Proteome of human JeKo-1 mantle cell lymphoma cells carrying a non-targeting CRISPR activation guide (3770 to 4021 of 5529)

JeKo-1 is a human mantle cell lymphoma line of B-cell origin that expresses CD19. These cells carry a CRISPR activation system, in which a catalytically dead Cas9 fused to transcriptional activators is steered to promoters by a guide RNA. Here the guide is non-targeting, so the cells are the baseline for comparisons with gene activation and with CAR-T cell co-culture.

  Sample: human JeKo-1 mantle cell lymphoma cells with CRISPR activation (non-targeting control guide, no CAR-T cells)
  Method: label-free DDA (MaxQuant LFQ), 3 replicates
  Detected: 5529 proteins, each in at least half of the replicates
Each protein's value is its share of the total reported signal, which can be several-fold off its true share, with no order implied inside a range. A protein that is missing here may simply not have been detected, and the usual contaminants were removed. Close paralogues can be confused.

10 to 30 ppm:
gene,protein
AAR2,Protein AAR2 homolog
AKAP11,A-kinase anchor protein 11
ANKRD13A,Ankyrin repeat domain-containing protein 13A
AP3S2/ARPIN,AP-3 complex subunit sigma-2
ASF1B,Histone chaperone ASF1B
CCDC134,Coiled-coil domain-containing protein 134
CCDC59,Thyroid transcription factor 1-associated protein 26
CD19,B-lymphocyte antigen CD19
CDC34,Ubiquitin-conjugating enzyme E2 R1
CDCA3,Cell division cycle-associated protein 3
CEP43,Centrosomal protein 43
CHD3,Chromodomain-helicase-DNA-binding protein 3
CLTCL1,Clathrin heavy chain 2
CPEB4,Cytoplasmic polyadenylation element-binding protein 4
CXXC1,CXXC-type zinc finger protein 1
DENND4B,DENN domain-containing protein 4B
DGCR8,Microprocessor complex subunit DGCR8
DLGAP4,Disks large-associated protein 4
DNHD1,Dynein heavy chain domain-containing protein 1
DPP7,Dipeptidyl peptidase 2
EBF1/EBF3,Transcription factor COE1
ECHDC1,Ethylmalonyl-CoA decarboxylase
ELL,RNA polymerase II elongation factor ELL
ELP5,Elongator complex protein 5
EPN1,Epsin-1
ERCC4,DNA repair endonuclease XPF
FAM210A,Protein FAM210A
FHL3,Four and a half LIM domains protein 3
FIBP,Acidic fibroblast growth factor intracellular-binding protein
FSD1L,FSD1-like protein
GEMIN2,Gem-associated protein 2
GPHN,Gephyrin
HEBP1,Heme-binding protein 1
HLA-DMB,"HLA class II histocompatibility antigen, DM beta chain"
HLTF,Helicase-like transcription factor
HMGCL,"Hydroxymethylglutaryl-CoA lyase, mitochondrial"
HMOX2,Heme oxygenase 2
KDM8,Bifunctional peptidase and arginyl-hydroxylase JMJD5
KIF20B,Kinesin-like protein KIF20B
KTI12,Protein KTI12 homolog
LENG8,Leukocyte receptor cluster member 8
LRSAM1,E3 ubiquitin-protein ligase LRSAM1
LSM14B,Protein LSM14 homolog B
MEAF6,Chromatin modification-related protein MEAF6
MLLT1,Protein ENL
MRPL41,Large ribosomal subunit protein mL41
MRPS17,Small ribosomal subunit protein uS17m
MTMR14,"Phosphatidylinositol-3,5-bisphosphate 3-phosphatase MTMR14"
NAB2,NGFI-A-binding protein 2
NDUFB7,NADH dehydrogenase [ubiquinone] 1 beta subcomplex subunit 7
NFATC2,"Nuclear factor of activated T-cells, cytoplasmic 2"
NFXL1,NF-X1-type zinc finger protein NFXL1
NSL1,Kinetochore-associated protein NSL1 homolog
NSUN4,5-cytosine rRNA methyltransferase NSUN4
PHF14,PHD finger protein 14
PHIP,PH-interacting protein
PNMA2,Paraneoplastic antigen Ma2
POLE,DNA polymerase epsilon catalytic subunit A
PPIL2,RING-type E3 ubiquitin-protein ligase PPIL2
PRKCE,Protein kinase C epsilon type
PUS10,tRNA pseudouridine synthase Pus10
RCCD1,RCC1 domain-containing protein 1
RIDA,2-iminobutanoate/2-iminopropanoate deaminase
RNASEH1,Ribonuclease H1
RPS19BP1,Active regulator of SIRT1
SAMSN1,SAM domain-containing protein SAMSN-1
SDF2L1,Stromal cell-derived factor 2-like protein 1
SDF4,45 kDa calcium-binding protein
SMC1B,Structural maintenance of chromosomes protein 1B
SNIP1,Smad nuclear-interacting protein 1
SNRNP27,U4/U6.U5 small nuclear ribonucleoprotein 27 kDa protein
SNUPN,Snurportin-1
SNX4,Sorting nexin-4
SRBD1,S1 RNA-binding domain-containing protein 1
ST14,Suppressor of tumorigenicity 14 protein
TIMM21,Mitochondrial import inner membrane translocase subunit Tim21
TLR9,Toll-like receptor 9
TMX4,Thioredoxin-related transmembrane protein 4
TUBA1C,Tubulin alpha-1C chain
USP22,Ubiquitin carboxyl-terminal hydrolase 22
VPS8,Vacuolar protein sorting-associated protein 8 homolog
YTHDF1,YTH domain-containing family protein 1
ZNF706,Zinc finger protein 706

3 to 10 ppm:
gene,protein_name
ACTR5,Actin-related protein 5
AIDA,"Axin interactor, dorsalization-associated protein"
ALG9,"Alpha-1,2-mannosyltransferase ALG9"
ANAPC10,Anaphase-promoting complex subunit 10
ANKMY2,Ankyrin repeat and MYND domain-containing protein 2
AP1G2,AP-1 complex subunit gamma-like 2
ARL14EP,ARL14 effector protein
ASCC1,Activating signal cointegrator 1 complex subunit 1
ATR,Serine/threonine-protein kinase ATR
ATXN2,Ataxin-2
BCL11A,BCL11 transcription factor A
BPHL,Serine hydrolase BPHL
BPI,Bactericidal permeability-increasing protein
C19orf25,UPF0449 protein C19orf25
CDC26,Anaphase-promoting complex subunit CDC26
CENPS,Centromere protein S
CEPT1,Choline/ethanolaminephosphotransferase 1
CHCHD6,MICOS complex subunit MIC25
CHD1L,Chromodomain-helicase-DNA-binding protein 1-like
CHMP6,Charged multivesicular body protein 6
CHRAC1,Chromatin accessibility complex protein 1
CHUK,Inhibitor of nuclear factor kappa-B kinase subunit alpha
CIAO2A,Cytosolic iron-sulfur assembly component 2A
CLGN,Calmegin
CMAS,N-acylneuraminate cytidylyltransferase
CNOT6L/CNOT6,CCR4-NOT transcription complex subunit 6-like
CNOT7,CCR4-NOT transcription complex subunit 7
COA7,Cytochrome c oxidase assembly factor 7
COG8,Conserved oligomeric Golgi complex subunit 8
COQ8B,"Atypical kinase COQ8B, mitochondrial"
CORO1B,Coronin-1B
CSNK1D/CSNK1E,Casein kinase I isoform delta
CTSH,Pro-cathepsin H
CUEDC2,CUE domain-containing protein 2
CUX1,Protein CASP
CYP20A1,Cytochrome P450 20A1
DAD1,Dolichyl-diphosphooligosaccharide--protein glycosyltransferase subunit DAD1
DAXX,Death domain-associated protein 6
DCTN6,Dynactin subunit 6
DDRGK1,DDRGK domain-containing protein 1
DENND1C,DENN domain-containing protein 1C
DESI1,Desumoylating isopeptidase 1
DGUOK,"Deoxyguanosine kinase, mitochondrial"
DHRS1,Dehydrogenase/reductase SDR family member 1
ERBIN,Erbin
FABP6,Gastrotropin
FAHD1,"Oxaloacetate tautomerase FAHD1, mitochondrial"
FAM32A,Protein FAM32A
FASTKD5,"FAST kinase domain-containing protein 5, mitochondrial"
FHIP2A,FHF complex subunit HOOK interacting protein 2A
FOXK2,Forkhead box protein K2
FRMD8,FERM domain-containing protein 8
FUNDC2,FUN14 domain-containing protein 2
FYTTD1,UAP56-interacting factor
GAA,Lysosomal alpha-glucosidase
GADD45GIP1,Large ribosomal subunit protein mL64
GALM,Galactose mutarotase
GEMIN8,Gem-associated protein 8
GMEB1,Glucocorticoid modulatory element-binding protein 1
GOSR2,Golgi SNAP receptor complex member 2
GSTZ1,Maleylacetoacetate isomerase
HAGH,"Hydroxyacylglutathione hydrolase, mitochondrial"
HARS2,"Histidine--tRNA ligase, mitochondrial"
HAUS6,HAUS augmin-like complex subunit 6
HDAC7,Histone deacetylase 7
HDDC2,5'-deoxynucleotidase HDDC2
HDDC3,"Guanosine-3',5'-bis(diphosphate) 3'-pyrophosphohydrolase MESH1"
HM13,Signal peptide peptidase
HMGN3,High mobility group nucleosome-binding domain-containing protein 3
IBA57,"Iron-sulfur cluster assembly factor IBA57, mitochondrial"
INTS12,Integrator complex subunit 12
ITGB6,Integrin beta-6
JAGN1,Protein jagunal homolog 1
KHDC4,KH homology domain-containing protein 4
LGMN,Legumain
LIPA,Lysosomal acid lipase/cholesteryl ester hydrolase
LNPK,Endoplasmic reticulum junction formation protein lunapark
LRCH3,DISP complex protein LRCH3
MAEA,E3 ubiquitin-protein transferase MAEA
MED23,Mediator of RNA polymerase II transcription subunit 23
MED25,Mediator of RNA polymerase II transcription subunit 25
MED28,Mediator of RNA polymerase II transcription subunit 28
Mgu,Uroporphyrinogen-III synthase
MICAL3,[F-actin]-monooxygenase MICAL3
MICOS13,MICOS complex subunit MIC13
MORF4L1,Mortality factor 4-like protein 1
MRPL55,Large ribosomal subunit protein mL55
MTHFR,Methylenetetrahydrofolate reductase (NADPH)
NABP2,SOSS complex subunit B1
NAGA,Alpha-N-acetylgalactosaminidase
NCBP3,Nuclear cap-binding protein subunit 3
NCOR1,Nuclear receptor corepressor 1
NCOR2,Nuclear receptor corepressor 2
NDUFB3,NADH dehydrogenase [ubiquinone] 1 beta subcomplex subunit 3
NEPRO,Nucleolus and neural progenitor protein
NIPBL,Nipped-B-like protein
NUMB,Protein numb homolog
ODR4,Protein odr-4 homolog
OTUD6B,Deubiquitinase OTUD6B
OXLD1,Oxidoreductase-like domain-containing protein 1
PDE6D,"Retinal rod rhodopsin-sensitive cGMP 3',5'-cyclic phosphodiesterase subunit delta"
PDIA5,Protein disulfide-isomerase A5
PHF8,Histone lysine demethylase PHF8
PIBF1,Progesterone-induced-blocking factor 1
PLIN2,Perilipin-2
POLE4,DNA polymerase epsilon subunit 4
POP7,Ribonuclease P protein subunit p20
PRKCI,Protein kinase C iota type
PRMT7,Protein arginine N-methyltransferase 7
PRXL2B,Prostamide/prostaglandin F synthase
PTRHD1,Putative peptidyl-tRNA hydrolase PTRHD1
RAB3D,Ras-related protein Rab-3D
RAB9A,Ras-related protein Rab-9A
RABGEF1,Rab5 GDP/GTP exchange factor
RACGAP1,Rac GTPase-activating protein 1
RAD51C,DNA repair protein RAD51 homolog 3
RAP1A,Ras-related protein Rap-1A
RAP2C,Ras-related protein Rap-2c
RAPGEF6,Rap guanine nucleotide exchange factor 6
RDH14,Retinol dehydrogenase 14
RECQL5,ATP-dependent DNA helicase Q5
RIGI,Antiviral innate immune response receptor RIG-I
RSL24D1,Probable ribosome biogenesis protein RLP24
RSRC2,Arginine/serine-rich coiled-coil protein 2
RWDD4,RWD domain-containing protein 4
SELENOF,Selenoprotein F
SETMAR,Histone-lysine N-methyltransferase SETMAR
SLBP,Histone RNA hairpin-binding protein
SLC27A4,Long-chain fatty acid transport protein 4
SLC2A5,"Solute carrier family 2, facilitated glucose transporter member 5"
SLU7,Pre-mRNA-splicing factor SLU7
SNX17,Sorting nexin-17
SNX30,Sorting nexin-30
SP3,Transcription factor Sp3
SPTY2D1,Protein SPT2 homolog
SQLE,Squalene monooxygenase
SRGAP2,SLIT-ROBO Rho GTPase-activating protein 2
SRPK2,SRSF protein kinase 2
SSNA1,Microtubule nucleation factor SSNA1
STAMBPL1,AMSH-like protease
STRN3,Striatin-3
STX18,Syntaxin-18
STXBP1,Syntaxin-binding protein 1
SYNE2,Nesprin-2
SYTL1,Synaptotagmin-like protein 1
TAF4,Transcription initiation factor TFIID subunit 4
TDRD3,Tudor domain-containing protein 3
TFB2M,"Dimethyladenosine transferase 2, mitochondrial"
THTPA,Thiamine-triphosphatase
TMEM201,Transmembrane protein 201
TOMM6,Mitochondrial import receptor subunit TOM6 homolog
TOPBP1,DNA topoisomerase 2-binding protein 1
TRAPPC13,Trafficking protein particle complex subunit 13
TRAPPC5,Trafficking protein particle complex subunit 5
TRMT5,tRNA (guanine(37)-N(1))-methyltransferase
TUBGCP4,Gamma-tubulin complex component 4
UBE2R2,Ubiquitin-conjugating enzyme E2 R2
UBE4B,Ubiquitin conjugation factor E4 B
UHRF2,E3 ubiquitin-protein ligase UHRF2
VTI1A,Vesicle transport through interaction with t-SNAREs homolog 1A
WBP4,WW domain-binding protein 4
WDR45,WD repeat domain phosphoinositide-interacting protein 4
WDR81,WD repeat-containing protein 81
XPA,DNA repair protein complementing XP-A cells
XYLB,Xylulose kinase
YBX2,Y-box-binding protein 2
ZNF143,Zinc finger protein 143
ZNHIT6,Box C/D snoRNA protein 1
ZZEF1,Zinc finger ZZ-type and EF-hand domain-containing protein 1